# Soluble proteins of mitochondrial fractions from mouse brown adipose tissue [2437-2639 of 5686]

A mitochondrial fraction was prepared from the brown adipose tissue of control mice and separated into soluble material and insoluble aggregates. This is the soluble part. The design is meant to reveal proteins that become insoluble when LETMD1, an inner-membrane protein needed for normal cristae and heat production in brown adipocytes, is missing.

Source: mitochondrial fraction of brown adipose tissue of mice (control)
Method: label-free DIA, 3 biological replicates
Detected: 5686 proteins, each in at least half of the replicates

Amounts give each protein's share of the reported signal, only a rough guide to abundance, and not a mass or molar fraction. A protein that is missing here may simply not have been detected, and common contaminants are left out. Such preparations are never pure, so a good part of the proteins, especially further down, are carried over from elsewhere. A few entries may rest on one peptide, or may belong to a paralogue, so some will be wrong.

2437. Exog [Q8C163]	24 ppm, usual location: mitochondrion
2438. Llgl2 [Q3TJ91]	24 ppm, usual location: cytoplasm
2439. Cpped1 [Q8BFS6]	24 ppm, usual location: cytoplasm
2440. Stxbp1 [O08599]	24 ppm, usual location: cytoplasm and cytosol
2441. Ruvbl2 [Q9WTM5]	24 ppm, usual location: nucleus and nucleoplasm
2442. Pex6 [Q99LC9]	24 ppm, usual location: cytoplasm and cytosol
2443. Aldh1a7 [O35945]	24 ppm, usual location: cytoplasm
2444. Pip4p2 [Q9CZX7]	24 ppm, usual location: late endosome membrane and lysosome
2445. Sdhaf1 [Q3U276]	24 ppm, usual location: mitochondrion
2446. Psmd2 [Q8VDM4]	24 ppm
2447. Retn [Q99P87]	24 ppm, usual location: secreted
2448. Ptcd2 [Q8R3K3]	24 ppm, usual location: mitochondrion
2449. Slc12a9 [Q99MR3]	24 ppm, usual location: cell membrane and lysosome
2450. Dnajc30 [P59041]	24 ppm, usual location: mitochondrion
2451. Fam98b [Q80VD1]	24 ppm, usual location: nucleus and cytoplasm
2452. Mcu [Q3UMR5]	24 ppm, usual location: mitochondrion
2453. Ppbp [Q9EQI5]	24 ppm
2454. Tmx4 [Q8C0L0]	24 ppm, usual location: nucleus and endoplasmic reticulum
2455. Arf5 [P84084]	24 ppm, usual location: Golgi and cytoplasm
2456. Pih1d1 [Q9CQJ2]	24 ppm, usual location: nucleus
2457. Slc25a17 [O70579]	24 ppm, usual location: cytoplasm and peroxisome
2458. Metap1 [Q8BP48]	24 ppm, usual location: cytoplasm
2459. Eng [Q63961]	24 ppm, usual location: cell membrane
2460. Ryr1 [E9PZQ0]	24 ppm, usual location: sarcoplasmic reticulum membrane
2461. Tstd3 [Q9D0B5]	24 ppm
2462. Igbp1 [Q61249]	24 ppm, usual location: cytoplasm
2463. Smurf1 [Q9CUN6]	24 ppm, found in 2 of 3, usual location: cytoplasm and cell membrane
2464. Tbc1d13 [Q8R3D1]	24 ppm, usual location: membrane and cytoplasm
2465. Ighg2b [A0A075B5P3]	23 ppm
2466. Cd151 [O35566]	23 ppm, usual location: cell membrane
2467. Dpysl4 [O35098]	23 ppm, found in 2 of 3, usual location: cytoplasm
2468. Otud4 [B2RRE7]	23 ppm, usual location: cytoplasm and nucleus
2469. Ces2g [E9PV38]	23 ppm
2470. Grm3 [Q9QYS2]	23 ppm, usual location: cell membrane
2471. Pnpla6 [Q3TRM4]	23 ppm, usual location: endoplasmic reticulum
2472. Nkiras2 [Q9CR56]	23 ppm, usual location: cytoplasm
2473. Adss2 [P46664]	23 ppm, usual location: cytoplasm and mitochondrion
2474. Hscb [Q8K3A0]	23 ppm, usual location: cytoplasm and mitochondrion
2475. Tmem106a [Q8VC04]	23 ppm, usual location: cell membrane
2476. Atg7 [Q9D906]	23 ppm, usual location: cytoplasm and preautophagosomal structure
2477. Sh3bgrl3 [Q91VW3]	23 ppm, usual location: cytoplasm and cytosol
2478. Hsd17b11 [Q9EQ06]	23 ppm, usual location: endoplasmic reticulum and lipid droplet
2479. Ube2k [P61087]	23 ppm, usual location: cytoplasm
2480. Tsg101 [Q61187]	23 ppm, usual location: cytoplasm and early endosome membrane
2481. Sdhaf4 [Q8BTE0]	23 ppm, usual location: mitochondrion
2482. Mtpn [P62774]	23 ppm, usual location: cytoplasm and nucleus
2483. Anp32b [Q9EST5]	23 ppm, usual location: nucleus
2484. Cul5 [Q9D5V5]	23 ppm, usual location: nucleus
2485. Ostm1 [Q8BGT0]	23 ppm, usual location: lysosome
2486. Gtpbp6 [Q3U6U5]	23 ppm
2487. Rptor [Q8K4Q0]	23 ppm, usual location: cytoplasm and lysosome
2488. Cnpy3 [Q9DAU1]	23 ppm, usual location: endoplasmic reticulum
2489. Inf2 [E9QLA5]	23 ppm
2490. 1190005I06Rik [Q8K1L6]	23 ppm
2491. Clic1 [Q9Z1Q5]	23 ppm, usual location: nucleus and cytoplasm
2492. Cyb5r1 [Q9DB73]	23 ppm, usual location: membrane
2493. Dnajb2 [Q9QYI5]	23 ppm, usual location: cytoplasm and nucleus
2494. Gprc5b [Q923Z0]	23 ppm, usual location: cell membrane and cytoplasmic vesicle membrane
2495. Cd68 [P31996]	23 ppm, found in 2 of 3, usual location: endosome membrane and lysosome
2496. Mcts1 [Q9DB27]	23 ppm, usual location: cytoplasm
2497. Pmvk [Q9D1G2]	23 ppm, usual location: cytoplasm and cytosol
2498. Palld [Q9ET54]	23 ppm, usual location: cytoplasm and cytoskeleton
2499. Mpo [P11247]	23 ppm, usual location: lysosome
2500. Cnn3 [Q9DAW9]	23 ppm
2501. Slc35a3 [Q8R1T4]	23 ppm, usual location: Golgi
2502. Sfxn4 [Q925N1]	23 ppm, usual location: mitochondrion
2503. Sh3gl1 [Q62419]	23 ppm, usual location: cytoplasm and early endosome membrane
2504. Golga7 [Q91W53]	23 ppm, usual location: Golgi
2505. Rbm17 [Q8JZX4]	23 ppm, found in 2 of 3, usual location: nucleus
2506. Xrn1 [P97789]	23 ppm, usual location: cytoplasm
2507. Gmps [Q3THK7]	23 ppm, usual location: cytoplasm and cytosol
2508. Ezr [P26040]	23 ppm, usual location: apical cell membrane and cell projection
2509. Ppp2r2a [Q6P1F6]	23 ppm
2510. Myh15 [E9Q264]	23 ppm
2511. Tex2 [Q6ZPJ0]	23 ppm, usual location: endoplasmic reticulum and nucleus
2512. Hdac1 [O09106]	23 ppm, found in 2 of 3, usual location: nucleus
2513. Exoc3 [Q6KAR6]	23 ppm, usual location: cytoplasm and perinuclear region
2514. Adpgk [Q8VDL4]	23 ppm, usual location: secreted
2515. Stx5 [Q8K1E0]	23 ppm, usual location: endoplasmic reticulum and Golgi
2516. RtcA [Q9D7H3]	23 ppm, usual location: nucleus and nucleoplasm
2517. Bag5 [Q8CI32]	23 ppm
2518. Rab11fip5 [A0A0N4SW73]	22 ppm
2519. Fam120c [Q8C3F2]	22 ppm
2520. Snap47 [Q8R570]	22 ppm, usual location: endomembrane system and cytoplasm
2521. Acyp1 [P56376]	22 ppm
2522. Gsta3 [P30115]	22 ppm, usual location: cytoplasm
2523. Pex11b [Q9Z210]	22 ppm, usual location: peroxisome
2524. Pycr2 [Q922Q4]	22 ppm, usual location: cytoplasm and mitochondrion
2525. Irgm1 [Q60766]	22 ppm, usual location: Golgi and cell membrane
2526. Csnk2a2 [O54833]	22 ppm, usual location: nucleus and cytoplasm
2527. Ostf1 [Q62422]	22 ppm, usual location: cytoplasm
2528. Mpv17l2 [Q8VIK2]	22 ppm, usual location: membrane and mitochondrion
2529. Rabgef1 [Q9JM13]	22 ppm, usual location: cytoplasm and early endosome
2530. Cybb [Q61093]	22 ppm, usual location: cell membrane
2531. Trit1 [Q80UN9]	22 ppm, usual location: mitochondrion and cytoplasm
2532. Numb [Q9QZS3]	22 ppm, usual location: cell membrane and endosome membrane
2533. Podn [Q7TQ62]	22 ppm, usual location: secreted and extracellular space
2534. Ube2h [P62257]	22 ppm
2535. Pxdn [Q3UQ28]	22 ppm, usual location: secreted and extracellular space
2536. Pex19 [Q8VCI5]	22 ppm, usual location: cytoplasm and peroxisome
2537. Mrpl35 [Q9CQL6]	22 ppm, usual location: mitochondrion
2538. Smtnl1 [Q99LM3]	22 ppm, usual location: cytoplasm and myofibril
2539. Alyref/Alyref2 [O08583]	22 ppm, usual location: nucleus and cytoplasm
2540. Tom1 [O88746]	22 ppm, usual location: cytoplasm and endosome membrane
2541. Itga5 [P11688]	22 ppm, usual location: cell membrane and cell junction
2542. Snf8 [Q9CZ28]	22 ppm, usual location: cytoplasm and endosome membrane
2543. Ppm1a [P49443]	22 ppm, usual location: nucleus and cytoplasm
2544. Snx14 [Q8BHY8]	22 ppm, usual location: lysosome and late endosome membrane
2545. Nt5c3a [Q9D020]	22 ppm, usual location: cytoplasm
2546. Rab3a [P63011]	22 ppm, usual location: cytoplasm and cytosol
2547. Vps39 [Q8R5L3]	22 ppm, usual location: cytoplasm and lysosome
2548. Rap2a [Q80ZJ1]	22 ppm, usual location: midbody and cell projection
2549. Nars1 [Q8BP47]	22 ppm, usual location: cytoplasm
2550. Nptn [P97300]	22 ppm, usual location: cell membrane and postsynaptic density
2551. Qki [Q9QYS9]	22 ppm, usual location: cytoplasm and nucleus
2552. Pex11a [Q9Z211]	22 ppm, usual location: peroxisome
2553. Slc25a25 [A2ASZ8]	22 ppm, usual location: mitochondrion
2554. Setd3 [Q91WC0]	22 ppm, usual location: cytoplasm and nucleus
2555. Gnpda1 [O88958]	22 ppm, usual location: cytoplasm
2556. Commd10 [Q8JZY2]	22 ppm, usual location: cytoplasm and nucleus
2557. Icmt [Q9EQK7]	22 ppm, usual location: endoplasmic reticulum
2558. Glrx [Q9QUH0]	22 ppm, usual location: cytoplasm
2559. Plcd1 [Q8R3B1]	22 ppm
2560. Commd9 [Q8K2Q0]	22 ppm, usual location: nucleus and cytoplasmic vesicle
2561. Tmem14c [Q9CQN6]	22 ppm, usual location: mitochondrion
2562. Grk6 [O70293]	22 ppm, usual location: membrane
2563. Slc9a6 [A1L3P4]	22 ppm, usual location: endosome membrane and recycling endosome membrane
2564. Vamp8 [O70404]	22 ppm, usual location: lysosome and late endosome membrane
2565. Abhd10 [Q6PE15]	22 ppm, usual location: mitochondrion
2566. Psmd12 [Q9D8W5]	22 ppm
2567. Fmnl2 [A2APV2]	22 ppm
2568. Ttc7b [E9Q6P5]	22 ppm, usual location: cytoplasm and cytosol
2569. Slc43a1 [Q8BSM7]	22 ppm, usual location: cell membrane and apical cell membrane
2570. Mylk [Q6PDN3]	22 ppm, usual location: cytoplasm and cell projection
2571. Pla2g15 [Q8VEB4]	22 ppm, usual location: secreted and lysosome
2572. Trappc11 [B2RXC1]	22 ppm, usual location: Golgi
2573. Pex10 [B1AUE5]	22 ppm, usual location: peroxisome
2574. Col6a6 [Q8C6K9]	22 ppm, usual location: secreted and extracellular space
2575. Pld3 [O35405]	22 ppm, usual location: endoplasmic reticulum and lysosome
2576. Eif5a [P63242]	22 ppm, usual location: cytoplasm and nucleus
2577. Pgam5 [Q8BX10]	22 ppm, usual location: mitochondrion
2578. Nckap1 [P28660]	22 ppm, usual location: cell membrane and cell projection
2579. Clasp2 [Q8BRT1]	22 ppm, usual location: cytoplasm and cytoskeleton
2580. Dr1 [Q91WV0]	22 ppm, usual location: nucleus
2581. Pigu [Q8K358]	22 ppm, usual location: endoplasmic reticulum
2582. H1-0 [P10922]	22 ppm, usual location: nucleus and chromosome
2583. Ccdc93 [Q7TQK5]	22 ppm, usual location: early endosome
2584. Ids [Q08890]	22 ppm, usual location: lysosome
2585. Ap3m1 [Q9JKC8]	22 ppm, usual location: Golgi and cytoplasmic vesicle membrane
2586. Fermt3 [Q8K1B8]	22 ppm, usual location: cell projection and podosome
2587. Scyl2 [Q8CFE4]	21 ppm, usual location: cytoplasmic vesicle and clathrin-coated vesicle
2588. Marveld1 [Q7TQJ1]	21 ppm, usual location: cell membrane and nucleus
2589. Edf1 [Q9JMG1]	21 ppm, usual location: cytoplasm and nucleus
2590. Ifnar2 [O35664]	21 ppm, usual location: cell membrane and secreted
2591. Tax1bp3 [Q9DBG9]	21 ppm, usual location: cytoplasm and nucleus
2592. Tnpo1 [Q8BFY9]	21 ppm, usual location: cytoplasm and nucleus
2593. Nans [Q99J77]	21 ppm, usual location: cytoplasm
2594. Gpat3 [Q8C0N2]	21 ppm, usual location: endoplasmic reticulum
2595. Ssb [P32067]	21 ppm, usual location: nucleus
2596. Mark2 [Q05512]	21 ppm, usual location: cell membrane and lateral cell membrane
2597. Rcc1l [Q9CYF5]	21 ppm, usual location: mitochondrion
2598. Eif2b2 [Q99LD9]	21 ppm, usual location: cytoplasm and cytosol
2599. Pex13 [Q9D0K1]	21 ppm, usual location: peroxisome
2600. Akap9 [E9QQ10]	21 ppm
2601. Rin1 [Q921Q7]	21 ppm, found in 2 of 3, usual location: cytoplasm and membrane
2602. Zdhhc7 [Q91WU6]	21 ppm, usual location: Golgi
2603. Ifrd2 [Q9D8U0]	21 ppm
2604. Mtrex [Q9CZU3]	21 ppm, usual location: nucleus and nucleoplasm
2605. Ap1g1 [P22892]	21 ppm, usual location: Golgi and cytoplasmic vesicle
2606. Commd6 [Q3V4B5]	21 ppm, usual location: nucleus and cytoplasm
2607. Srpra [Q9DBG7]	21 ppm, usual location: endoplasmic reticulum
2608. Ankfy1 [Q810B6]	21 ppm, usual location: cytoplasm and endosome membrane
2609. M6pr [P24668]	21 ppm, usual location: lysosome
2610. Fmr1 [P35922]	21 ppm, usual location: cytoplasm and cytoplasmic ribonucleoprotein granule
2611. Jmjd8 [Q3TA59]	21 ppm, usual location: endoplasmic reticulum and cytoplasm
2612. Chmp2a [Q9DB34]	21 ppm, usual location: late endosome membrane and cytoplasm
2613. Spag9 [Q58A65]	21 ppm, usual location: cytoplasm and perinuclear region
2614. Ldlrap1 [Q8C142]	21 ppm, usual location: cytoplasm
2615. Tbc1d5 [Q80XQ2]	21 ppm, usual location: endosome membrane and cytoplasmic vesicle
2616. Septin11 [Q8C1B7]	21 ppm, usual location: cytoplasm and cytoskeleton
2617. Slc39a11 [Q8BWY7]	21 ppm, usual location: cell membrane and nucleus
2618. Psma2 [P49722]	21 ppm, usual location: cytoplasm and nucleus
2619. Apod [P51910]	21 ppm, usual location: secreted
2620. Hnrnpab [Q99020]	21 ppm, usual location: nucleus and cytoplasm
2621. Fkbp11 [Q9D1M7]	21 ppm, usual location: membrane
2622. Sub1 [P11031]	21 ppm, usual location: nucleus
2623. Psmb3 [Q9R1P1]	21 ppm, usual location: cytoplasm and nucleus
2624. Tbc1d24 [Q3UUG6]	21 ppm, usual location: cell membrane and cytoplasm
2625. Tor1aip2 [Q8BYU6]	21 ppm, usual location: endoplasmic reticulum and nucleus
2626. Nudt6 [Q8CH40]	21 ppm, usual location: cytoplasm and nucleus
2627. Idua [P48441]	21 ppm, usual location: lysosome
2628. Hprt1 [P00493]	21 ppm, usual location: cytoplasm
2629. Uqcc4 [Q6RUT7]	21 ppm, usual location: mitochondrion
2630. Dnase2 [P56542]	21 ppm, usual location: lysosome
2631. Hnrnpul2 [Q00PI9]	21 ppm, usual location: nucleus
2632. Sbno1 [Q689Z5]	21 ppm, found in 2 of 3, usual location: nucleus
2633. Edem3 [Q2HXL6]	21 ppm, usual location: endoplasmic reticulum
2634. Coro1a [O89053]	21 ppm, usual location: cytoplasm and cytoskeleton
2635. Ctse [P70269]	21 ppm, usual location: endosome
2636. Ugt1a6 [Q64435]	21 ppm, usual location: microsome and endoplasmic reticulum
2637. Sec31a [Q3UPL0]	21 ppm, usual location: cytoplasm and cytoplasmic vesicle
2638. Msrb2 [Q78J03]	21 ppm, usual location: mitochondrion
2639. Cdc37 [Q61081]	21 ppm, usual location: cytoplasm